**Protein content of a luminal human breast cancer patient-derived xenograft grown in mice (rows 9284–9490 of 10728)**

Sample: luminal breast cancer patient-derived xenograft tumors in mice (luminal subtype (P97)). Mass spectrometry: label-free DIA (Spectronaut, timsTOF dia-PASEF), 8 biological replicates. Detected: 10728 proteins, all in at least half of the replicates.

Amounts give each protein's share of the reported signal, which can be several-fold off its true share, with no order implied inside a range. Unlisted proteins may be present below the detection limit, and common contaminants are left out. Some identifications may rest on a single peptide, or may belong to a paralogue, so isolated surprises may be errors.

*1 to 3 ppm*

| gene | protein | matched species |
| --- | --- | --- |
| Abcf2 | ATP-binding cassette sub-family F member 2 | Mus musculus |
| Acaca | Acetyl-CoA carboxylase 1 | Mus musculus |
| ACAP1 | Arf-GAP with coiled-coil, ANK repeat and PH domain-containing protein 1 | Homo sapiens |
| Akap13 | A-kinase anchor protein 13 | Mus musculus |
| AKAP5 | A-kinase anchor protein 5 | Homo sapiens |
| AKR1B10 | Aldo-keto reductase family 1 member B10 | Homo sapiens |
| AKTIP | AKT-interacting protein | Homo sapiens |
| ALPL | Alkaline phosphatase, tissue-nonspecific isozyme | Homo sapiens |
| Anapc4 | Anaphase-promoting complex subunit 4 | Mus musculus |
| Ank3 | Ankyrin-3 | Mus musculus |
| Ankle2 | Ankyrin repeat and LEM domain-containing protein 2 | Mus musculus |
| ANKRD36C | Ankyrin repeat domain-containing protein 36C | Homo sapiens |
| ANTKMT | Adenine nucleotide translocase lysine N-methyltransferase | Homo sapiens |
| Arhgap18 | Rho GTPase-activating protein 18 | Mus musculus |
| Arhgef18 | Rho guanine nucleotide exchange factor 18 | Mus musculus |
| ARID5B | AT-rich interactive domain-containing protein 5B | Homo sapiens |
| ARL2BP | ADP-ribosylation factor-like protein 2-binding protein | Homo sapiens |
| Asns | Asparagine synthetase [glutamine-hydrolyzing] | Mus musculus |
| ASPM | Abnormal spindle-like microcephaly-associated protein | Homo sapiens |
| Atf7ip | Activating transcription factor 7-interacting protein 1 | Mus musculus |
| Bcl9 | B-cell CLL/lymphoma 9 protein | Mus musculus |
| Brd4 | Bromodomain-containing protein 4 | Mus musculus |
| C4B | Complement C4-B | Homo sapiens |
| Cand2 | Cullin-associated NEDD8-dissociated protein 2 | Mus musculus |
| Card9 | Caspase recruitment domain-containing protein 9 | Mus musculus |
| CASTOR1 | Cytosolic arginine sensor for mTORC1 subunit 1 | Homo sapiens |
| CBX6 | Chromobox protein homolog 6 | Homo sapiens |
| Ccar1 | Cell division cycle and apoptosis regulator protein 1 | Mus musculus |
| Ccdc25 | Coiled-coil domain-containing protein 25 | Mus musculus |
| CDC23 | Cell division cycle protein 23 homolog | Homo sapiens |
| CDCA3 | Cell division cycle-associated protein 3 | Homo sapiens |
| Cdk5 | Cyclin-dependent kinase 5 | Mus musculus |
| Cemip | Cell migration-inducing and hyaluronan-binding protein | Mus musculus |
| CEP55 | Centrosomal protein of 55 kDa | Homo sapiens |
| Cfdp1 | Craniofacial development protein 1 | Mus musculus |
| CHFR | E3 ubiquitin-protein ligase CHFR | Homo sapiens |
| Col16a1 | Collagen alpha-1(XVI) chain | Mus musculus |
| COL4A2 | Collagen alpha-2(IV) chain | Homo sapiens |
| Cops6 | COP9 signalosome complex subunit 6 | Mus musculus |
| COQ4 | Ubiquinone biosynthesis protein COQ4 homolog, mitochondrial | Homo sapiens |
| CSGALNACT2 | Chondroitin sulfate N-acetylgalactosaminyltransferase 2 | Homo sapiens |
| Ctsc | Dipeptidyl peptidase 1 | Mus musculus |
| Cybc1 | Cytochrome b-245 chaperone 1 | Mus musculus |
| Degs1 | Sphingolipid delta(4)-desaturase DES1 | Mus musculus |
| DGUOK | Deoxyguanosine kinase, mitochondrial | Homo sapiens |
| Diaph2 | Protein diaphanous homolog 2 | Mus musculus |
| Dis3 | Exosome complex exonuclease RRP44 | Mus musculus |
| DNAH10 | Dynein axonemal heavy chain 10 | Homo sapiens |
| DNAJC12 | DnaJ homolog subfamily C member 12 | Homo sapiens |
| DNAJC30 | DnaJ homolog subfamily C member 30, mitochondrial | Homo sapiens |
| DPY19L3 | Protein C-mannosyl-transferase DPY19L3 | Homo sapiens |
| Dqx1 | ATP-dependent RNA helicase homolog DQX1 | Mus musculus |
| DSTYK | Dual serine/threonine and tyrosine protein kinase | Homo sapiens |
| DUSP11 | RNA/RNP complex-1-interacting phosphatase | Homo sapiens |
| Dync2h1 | Cytoplasmic dynein 2 heavy chain 1 | Mus musculus |
| Emb | Embigin | Mus musculus |
| Emg1 | Ribosomal RNA small subunit methyltransferase NEP1 | Mus musculus |
| Enpp4 | Bis(5'-adenosyl)-triphosphatase enpp4 | Mus musculus |
| Evl | Ena/VASP-like protein | Mus musculus |
| FADS1 | Acyl-CoA (8-3)-desaturase | Homo sapiens |
| FBLIM1 | Filamin-binding LIM protein 1 | Homo sapiens |
| Fbp1 | Fructose-1,6-bisphosphatase 1 | Mus musculus |
| FIRRM | FIGNL1-interacting regulator of recombination and mitosis | Homo sapiens |
| Flad1 | FAD synthase | Mus musculus |
| Ggt5 | Glutathione hydrolase 5 proenzyme | Mus musculus |
| GPATCH1 | G patch domain-containing protein 1 | Homo sapiens |
| Haus5 | HAUS augmin-like complex subunit 5 | Mus musculus |
| Heatr5a | HEAT repeat-containing protein 5A | Mus musculus |
| HERC5 | E3 ISG15--protein ligase HERC5 | Homo sapiens |
| HLA-E | HLA class I histocompatibility antigen, alpha chain E | Homo sapiens |
| Htatsf1 | 17S U2 SnRNP complex component HTATSF1 | Mus musculus |
| ICE1 | Little elongation complex subunit 1 | Homo sapiens |
| Ifi203 | Interferon-activable protein 203 | Mus musculus |
| Ift20 | Intraflagellar transport protein 20 homolog | Mus musculus |
| Impdh1 | Inosine-5'-monophosphate dehydrogenase 1 | Mus musculus |
| INAVA | Innate immunity activator protein | Homo sapiens |
| Irf2bp2 | Interferon regulatory factor 2-binding protein 2 | Mus musculus |
| KATNB1 | Katanin p80 WD40 repeat-containing subunit B1 | Homo sapiens |
| KLHDC10 | Kelch domain-containing protein 10 | Homo sapiens |
| L1CAM | Neural cell adhesion molecule L1 | Homo sapiens |
| Lamtor1 | Ragulator complex protein LAMTOR1 | Mus musculus |
| LIAT1 | Protein LIAT1 | Homo sapiens |
| Lig3 | DNA ligase 3 | Mus musculus |
| LPCAT4 | Lysophospholipid acyltransferase LPCAT4 | Homo sapiens |
| LRRC42 | Leucine-rich repeat-containing protein 42 | Homo sapiens |
| LURAP1L | Leucine rich adaptor protein 1-like | Homo sapiens |
| Map1a | Microtubule-associated protein 1A | Mus musculus |
| Map2k3 | Dual specificity mitogen-activated protein kinase kinase 3 | Mus musculus |
| MAP3K5 | Mitogen-activated protein kinase kinase kinase 5 | Homo sapiens |
| MAPK7 | Mitogen-activated protein kinase 7 | Homo sapiens |
| MARCHF7 | E3 ubiquitin-protein ligase MARCHF7 | Homo sapiens |
| Masp2 | Mannan-binding lectin serine protease 2 | Mus musculus |
| Mbd3 | Methyl-CpG-binding domain protein 3 | Mus musculus |
| MCUB | Calcium uniporter regulatory subunit MCUb, mitochondrial | Homo sapiens |
| MED13 | Mediator of RNA polymerase II transcription subunit 13 | Homo sapiens |
| METTL18 | Histidine protein methyltransferase 1 homolog | Homo sapiens |
| METTL8 | tRNA N(3)-cytidine methyltransferase METTL8, mitochondrial | Homo sapiens |
| MGAT4A | Alpha-1,3-mannosyl-glycoprotein 4-beta-N-acetylglucosaminyltransferase A | Homo sapiens |
| Mmp10 | Stromelysin-2 | Mus musculus |
| MPV17 | Mitochondrial inner membrane protein Mpv17 | Homo sapiens |
| MROH6 | Maestro heat-like repeat-containing protein family member 6 | Homo sapiens |
| Mrps15 | Small ribosomal subunit protein uS15m | Mus musculus |
| MRS2 | Magnesium transporter MRS2 homolog, mitochondrial | Homo sapiens |
| Mrtfa | Myocardin-related transcription factor A | Mus musculus |
| MSL3 | MSL complex subunit 3 | Homo sapiens |
| Mta2 | Metastasis-associated protein MTA2 | Mus musculus |
| MTNAP1 | Mitochondrial nucleoid-associated protein 1 | Homo sapiens |
| Mtrex | Exosome RNA helicase MTR4 | Mus musculus |
| MTUS1 | Microtubule-associated tumor suppressor 1 | Homo sapiens |
| Myd88 | Myeloid differentiation primary response protein MyD88 | Mus musculus |
| Myef2 | Myelin expression factor 2 | Mus musculus |
| MYH3 | Myosin-3 | Homo sapiens |
| Nadk | NAD kinase | Mus musculus |
| NEK6 | Serine/threonine-protein kinase Nek6 | Homo sapiens |
| NFATC1 | Nuclear factor of activated T-cells, cytoplasmic 1 | Homo sapiens |
| Nfkbie | NF-kappa-B inhibitor epsilon | Mus musculus |
| Nol11 | Nucleolar protein 11 | Mus musculus |
| Nop2 | 28S rRNA (cytosine-C(5))-methyltransferase | Mus musculus |
| Nt5c2 | Cytosolic purine 5'-nucleotidase | Mus musculus |
| Ntan1 | Protein N-terminal asparagine amidohydrolase | Mus musculus |
| Ntmt1 | N-terminal Xaa-Pro-Lys N-methyltransferase 1 | Mus musculus |
| Nudt2 | Bis(5'-nucleosyl)-tetraphosphatase [asymmetrical] | Mus musculus |
| Paip1 | Polyadenylate-binding protein-interacting protein 1 | Mus musculus |
| Pard3b | Partitioning defective 3 homolog B | Mus musculus |
| Pcm1 | Pericentriolar material 1 protein | Mus musculus |
| Pds5a | Sister chromatid cohesion protein PDS5 homolog A | Mus musculus |
| PDZD8 | PDZ domain-containing protein 8 | Homo sapiens |
| PHACTR2 | Phosphatase and actin regulator 2 | Homo sapiens |
| Phactr4 | Phosphatase and actin regulator 4 | Mus musculus |
| PHKA1 | Phosphorylase b kinase regulatory subunit alpha, skeletal muscle isoform | Homo sapiens |
| Plau | Urokinase-type plasminogen activator | Mus musculus |
| Plekhf1 | Pleckstrin homology domain-containing family F member 1 | Mus musculus |
| PLEKHO2 | Pleckstrin homology domain-containing family O member 2 | Homo sapiens |
| Plscr3 | Phospholipid scramblase 3 | Mus musculus |
| Plvap | Plasmalemma vesicle-associated protein | Mus musculus |
| POLRMT | DNA-directed RNA polymerase, mitochondrial | Homo sapiens |
| Ppm1b | Protein phosphatase 1B | Mus musculus |
| Ppp1r11 | E3 ubiquitin-protein ligase PPP1R11 | Mus musculus |
| PPP1R12B | Protein phosphatase 1 regulatory subunit 12B | Homo sapiens |
| Prag1 | Inactive tyrosine-protein kinase PRAG1 | Mus musculus |
| Prkab2 | 5'-AMP-activated protein kinase subunit beta-2 | Mus musculus |
| Psmg3 | Proteasome assembly chaperone 3 | Mus musculus |
| Pstpip1 | Proline-serine-threonine phosphatase-interacting protein 1 | Mus musculus |
| PTPRG | Receptor-type tyrosine-protein phosphatase gamma | Homo sapiens |
| Pts | 6-pyruvoyl tetrahydrobiopterin synthase | Mus musculus |
| Rabgap1 | Rab GTPase-activating protein 1 | Mus musculus |
| Rbm10 | RNA-binding protein 10 | Mus musculus |
| Rbm7 | RNA-binding protein 7 | Mus musculus |
| REST | RE1-silencing transcription factor | Homo sapiens |
| RET | Proto-oncogene tyrosine-protein kinase receptor Ret | Homo sapiens |
| Rgcc | Regulator of cell cycle RGCC | Mus musculus |
| Rgs3 | Regulator of G-protein signaling 3 | Mus musculus |
| RNF126 | E3 ubiquitin-protein ligase RNF126 | Homo sapiens |
| RP9 | Retinitis pigmentosa 9 protein | Homo sapiens |
| Rrad | GTP-binding protein RAD | Mus musculus |
| Rrs1 | Ribosome biogenesis regulatory protein homolog | Mus musculus |
| SBF2 | Myotubularin-related protein 13 | Homo sapiens |
| Scrn2 | Secernin-2 | Mus musculus |
| Sdc1 | Syndecan-1 | Mus musculus |
| Sel1l | Protein sel-1 homolog 1 | Mus musculus |
| SLC23A2 | Solute carrier family 23 member 2 | Homo sapiens |
| SLC25A26 | Mitochondrial S-adenosylmethionine carrier protein | Homo sapiens |
| Smarcc2 | SWI/SNF complex subunit SMARCC2 | Mus musculus |
| SMIM22 | Small integral membrane protein 22 | Homo sapiens |
| SNX29 | Sorting nexin-29 | Homo sapiens |
| Soat1 | Sterol O-acyltransferase 1 | Mus musculus |
| Srbd1 | S1 RNA-binding domain-containing protein 1 | Mus musculus |
| Srp19 | Signal recognition particle 19 kDa protein | Mus musculus |
| Srp9 | Signal recognition particle 9 kDa protein | Mus musculus |
| Srpk1 | SRSF protein kinase 1 | Mus musculus |
| Srpra | Signal recognition particle receptor subunit alpha | Mus musculus |
| Srprb | Signal recognition particle receptor subunit beta | Mus musculus |
| Stk38l | Serine/threonine-protein kinase 38-like | Mus musculus |
| Strap | Serine-threonine kinase receptor-associated protein | Mus musculus |
| Stt3b | Dolichyl-diphosphooligosaccharide--protein glycosyltransferase subunit STT3B | Mus musculus |
| Sun1 | SUN domain-containing protein 1 | Mus musculus |
| TADA2B | Transcriptional adapter 2-beta | Homo sapiens |
| TBC1D7 | TBC1 domain family member 7 | Homo sapiens |
| Telo2 | Telomere length regulation protein TEL2 homolog | Mus musculus |
| TET3 | Methylcytosine dioxygenase TET3 | Homo sapiens |
| TMEM132A | Transmembrane protein 132A | Homo sapiens |
| TOPBP1 | DNA topoisomerase 2-binding protein 1 | Homo sapiens |
| Tor1aip2 | Torsin-1A-interacting protein 2, isoform IFRG15 | Mus musculus |
| Trem2 | Triggering receptor expressed on myeloid cells 2 | Mus musculus |
| Trim26 | Tripartite motif-containing protein 26 | Mus musculus |
| Trim56 | E3 ubiquitin-protein ligase TRIM56 | Mus musculus |
| Trio | Triple functional domain protein | Mus musculus |
| Tsfm | Elongation factor Ts, mitochondrial | Mus musculus |
| TSR3 | 18S rRNA aminocarboxypropyltransferase | Homo sapiens |
| TTC3 | E3 ubiquitin-protein ligase TTC3 | Homo sapiens |
| TUBGCP5 | Gamma-tubulin complex component 5 | Homo sapiens |
| TXNDC16 | Thioredoxin domain-containing protein 16 | Homo sapiens |
| Unc119b | Protein unc-119 homolog B | Mus musculus |
| USP36 | Ubiquitin carboxyl-terminal hydrolase 36 | Homo sapiens |
| VCAN | Versican core protein | Homo sapiens |
| Vps45 | Vacuolar protein sorting-associated protein 45 | Mus musculus |
| Vwf | von Willebrand factor | Mus musculus |
| Wapl | Wings apart-like protein homolog | Mus musculus |
| Wdr41 | WD repeat-containing protein 41 | Mus musculus |
| WDR64 | WD repeat-containing protein 64 | Homo sapiens |
| Wwc2 | Protein WWC2 | Mus musculus |
| Ylpm1 | YLP motif-containing protein 1 | Mus musculus |
| YY1AP1 | YY1-associated protein 1 | Homo sapiens |
| ZNF320/ZNF845 | Zinc finger protein 320 | Homo sapiens |
| ZNF511 | Zinc finger protein 511 | Homo sapiens |
| Znf598 | E3 ubiquitin-protein ligase ZNF598 | Mus musculus |
| ZNF7 | Zinc finger protein 7 | Homo sapiens |